**Glucosamine 6-phosphate**

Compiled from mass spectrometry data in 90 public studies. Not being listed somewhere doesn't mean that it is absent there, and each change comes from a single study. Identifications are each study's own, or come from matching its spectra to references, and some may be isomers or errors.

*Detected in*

- liver (Mus musculus): 5 studies
- liver (Homo sapiens): 3 studies
- heart (Mus musculus): 3 studies
- skeletal muscle (Bos taurus): 2 studies
- larva (Danio rerio): 2 studies
- blood plasma (Homo sapiens): 2 studies
- urine (Homo sapiens): 2 studies
- feces (Homo sapiens): 2 studies
- A549 cells (Homo sapiens): 2 studies
- quadriceps muscle (Mus musculus): 2 studies
- kidney (Mus musculus): 2 studies
- hippocampus (Rattus norvegicus): 2 studies
- right ventricle (Rattus norvegicus): 2 studies
- eggs (Aedes albopictus): 1 study
- whole animal (Aphaenogaster picea): 1 study
- cultured cells (Bacillus subtilis): 1 study
- edible part (Beta vulgaris): 1 study
- L1 larva (Caenorhabditis elegans): 1 study
- blood serum (Canis lupus familiaris): 1 study
- feces (Canis lupus familiaris): 1 study
- milk (Capra hircus): 1 study
- edible part (Capsicum annuum): 1 study
- cultured cells (Cryptococcus neoformans): 1 study
- edible part (Daucus carota): 1 study
- whole body (Drosophila melanogaster): 1 study
- edible part (Fragaria x ananassa): 1 study
- latex (Hevea brasiliensis): 1 study
- pancreas (Homo sapiens): 1 study
- glioblastoma stem cells (Homo sapiens): 1 study
- AML cell lines (Homo sapiens): 1 study
- fibroblasts (Homo sapiens): 1 study
- HOG cells (Homo sapiens): 1 study
- brain organoids (Homo sapiens): 1 study
- neutrophils (Homo sapiens): 1 study
- fallopian tube epithelial cells (Homo sapiens): 1 study
- ovarian cancer cells (Homo sapiens): 1 study
- left ventricle (Homo sapiens): 1 study
- ICC21 cells (Homo sapiens): 1 study
- xenograft tumor (Homo sapiens with Mus musculus): 1 study
- primary tumor (Homo sapiens): 1 study
- metastatic tumor (Homo sapiens): 1 study
- U2OS cells (Homo sapiens): 1 study
- HEK293 cells (Homo sapiens): 1 study
- MIA PaCa-2 cells (Homo sapiens): 1 study
- SEM cells (Homo sapiens): 1 study
- A-498 cells (Homo sapiens): 1 study
- UMRC-2 cells (Homo sapiens): 1 study
- UMRC-6 cells (Homo sapiens): 1 study
- clear cell renal cell carcinoma (Homo sapiens): 1 study
- kidney (Homo sapiens): 1 study
- cerebral cortex (Homo sapiens): 1 study
- cerebellum (Homo sapiens): 1 study
- lymphoblastoid cell lines (Homo sapiens): 1 study
- neural progenitor cells (Homo sapiens): 1 study
- iPSC-derived forebrain neurons (Homo sapiens): 1 study
- iPSC-derived forebrain excitatory neurons (Homo sapiens): 1 study
- glioma stem cells (Homo sapiens): 1 study
- edible part (Lactuca sativa): 1 study
- blood plasma (Macaca mulatta): 1 study
- CD8+ T cells (Mus musculus): 1 study
- lung (Mus musculus): 1 study
- skeletal muscle (Mus musculus): 1 study
- soft tissue sarcoma (Mus musculus): 1 study
- intestinal organoids (Mus musculus): 1 study
- feces (Mus musculus with Anaerostipes sp.): 1 study
- feces (Mus musculus with Citrobacter portucalensis): 1 study
- urine (Mus musculus with Anaerostipes sp.): 1 study
- urine (Mus musculus with Citrobacter portucalensis): 1 study
- hematopoietic stem and progenitor cells (Mus musculus): 1 study
- cerebrospinal fluid (Mus musculus): 1 study
- mesenchymal stem cells (Mus musculus): 1 study
- hypothalamus neurons (Mus musculus): 1 study
- bone marrow-derived macrophages (Mus musculus): 1 study
- cecal contents (Mus musculus): 1 study
- spleen (Mus musculus): 1 study
- urine (Mus musculus): 1 study
- blood serum (Mus musculus): 1 study
- small intestine (Mus musculus): 1 study
- embryonic liver (Mus musculus): 1 study
- frontal cortex (Mus musculus): 1 study
- colon mucosa (Mus musculus): 1 study
- extraocular muscle (Mus musculus): 1 study
- Pfa1 cells (Mus musculus): 1 study
- extensor digitorum longus muscle (Mus musculus): 1 study
- soleus muscle (Mus musculus): 1 study
- MPNST cell lines (Mus musculus): 1 study
- small cell lung cancer cells (Mus musculus): 1 study
- cortex (Mus musculus): 1 study
- hippocampus (Mus musculus): 1 study
- edible part (Musa acuminata): 1 study
- edible part (Ocimum basilicum): 1 study
- cultured cells (Porphyromonas gingivalis): 1 study
- edible part (Prunus persica): 1 study
- hypothalamus (Rattus norvegicus): 1 study
- bone mesenchymal stem cells (Rattus norvegicus): 1 study
- cultured cells (Saccharomyces cerevisiae): 1 study
- adult female worms (Schistosoma mansoni): 1 study
- edible part (Solanum lycopersicum): 1 study
- edible part (Solanum tuberosum): 1 study
- edible part (Spinacia oleracea): 1 study
- tadpole (Xenopus tropicalis): 1 study
- whole tadpole (Xenopus tropicalis): 1 study
- edible part (Zea mays): 1 study

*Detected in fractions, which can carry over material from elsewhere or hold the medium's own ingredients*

- cultured cells, culture medium (Acutalibacter muris): 1 study
- cultured cells, culture medium (Akkermansia muciniphila): 1 study
- cultured cells, culture medium (Bacteroides caecimuris): 1 study
- cultured cells, culture medium (Bifidobacterium animalis): 1 study
- cultured cells, culture medium (Blautia coccoides): 1 study
- cultured cells, culture medium (Clostridium innocuum): 1 study
- cultured cells, culture medium (Enterococcus faecalis): 1 study
- cultured cells, culture medium (Flavonifractor plautii): 1 study
- CAR-T cells, culture medium (Homo sapiens): 1 study
- lymphoblastoid cell lines, culture medium (Homo sapiens): 1 study
- cultured cells, culture medium (Limosilactobacillus reuteri): 1 study
- cultured cells, culture medium (Muribaculum intestinale): 1 study
- mesenchymal stem cells, cytosol (Mus musculus): 1 study
- mesenchymal stem cells, mitochondria (Mus musculus): 1 study
- cultured cells, culture medium (Turicimonas muris): 1 study
- reactor water, culture medium (microbial community): 1 study

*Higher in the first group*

- bone marrow-derived macrophages from mice, cultured with L929-conditioned medium | JX06 vs no JX06, both LPS-primed and ATP-stimulated | 1.5-fold (n=4)
- Staphylococcus aureus UAMS-1 cells grown in TSB with 14 mM glucose | ccpA mutant vs wild type, 3 h | 2.7-fold (n=3)
- hearts of young adult (10-week-old) male C57BL/6J mice | LPS (3 mg/kg, 18 h) vs sham control | 1.8-fold (n=6)
- human HOG oligodendroglioma cells expressing empty vector | BAY 2402234 vs DMSO, in empty-vector cells | 2.1-fold (n=8)
- human HOG oligodendroglioma cells expressing IDH1 R132H | BAY 2402234 vs DMSO, in IDH1 R132H cells | 1.6-fold (n=8)
- human HOG oligodendroglioma cells expressing IDH1 R132H vs human HOG oligodendroglioma cells expressing empty vector | IDH1 R132H vs empty vector, both with DMSO | 1.6-fold (n=8)
- iPSC-derived forebrain excitatory neurons differentiated in culture for 4 weeks | Fragile X syndrome vs CRISPR-corrected isogenic control | 2.7-fold (n=5)
- whole 5 dpf zebrafish larvae (pools of 10) | CID661578 (10 µM, 24 h) vs DMSO | 1.5-fold (n=6)

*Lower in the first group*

- unpaired adult female Schistosoma mansoni worms cultured in vitro | ascorbate vs no ascorbate (24 h) | 1.6-fold (n=5)
- bone marrow-derived macrophages from mice, cultured with L929-conditioned medium | LPS priming and ATP stimulation vs untreated | 3.1-fold (n=4)
- primary bone mesenchymal stem cells of young male rats cultured on titanium substrates | BPTES@MNT-coated titanium vs plain titanium | 1.9-fold (n=3)
- primary bone mesenchymal stem cells of young male rats cultured on titanium substrates | BPTES@MNT/PGA-coated titanium vs plain titanium | 2-fold (n=3)
- cecum content of 12-week-old mice | simplified microbiota colonization vs germ-free | 3.9-fold (n=8)
- cecum content of 12-week-old mice | SPF microbiota colonization vs germ-free | 8.6-fold (n=7)
- culture supernatant of Enterocloster clostridioformis grown anaerobically in modified BHI broth vs uninoculated modified BHI broth processed like culture supernatants | Enterocloster clostridioformis culture vs uninoculated medium | 17-fold (n=4)
- Bacillus subtilis CU1065 cells grown in LB | 0.15 mM MnCl2 for 60 min vs untreated, yqgC sodA deletion | 2.6-fold (n=3)
- Cryptococcus neoformans H99 cells grown in liquid culture | 20 mM phosphate vs low phosphate, both iron-replete, 6 h | 1.7-fold (n=4)
- feces of adult male Swiss Webster mice | Anaerostipes sp. mono-colonization vs germ-free | 1.9-fold (n=8)
- human HCT-116 colorectal cancer cells | MGB30 (24 h) vs untreated | 2.9-fold (n=4)
- human HCT-116 colorectal cancer cells | MGB32 (24 h) vs untreated | 1.8-fold (n=4)
- kidneys of newborn (P0) mice | prenatal rapamycin vs vehicle in Tsc1 knockout | 1.5-fold (n=5)
- liver of adult male and female C57BL/6J mice | high-fat diet with 1.5% BHA vs high-fat diet alone | 4.4-fold (n=14)
- quadriceps muscle of 6-month-old male DBA/2J-mdx mice | once-weekly prednisone vs vehicle | 3.8-fold (n=3)
- human SEM B-ALL leukemia cells | I3IN002 vs DMSO | 2.3-fold (n=3)
- small cell lung cancer cells derived from Rb1/Trp53 floxed (RP) mouse tumours | ASCL1-high neuroendocrine floaters vs ASCL1-low non-neuroendocrine stickers | 2.7-fold (n=10)
- whole stage 41-43 Xenopus tropicalis tadpoles | g6pdi vs DMSO | 1.7-fold (n=3)
- urine of adult male Swiss Webster mice | conventional microbiota vs germ-free | 2-fold (n=3)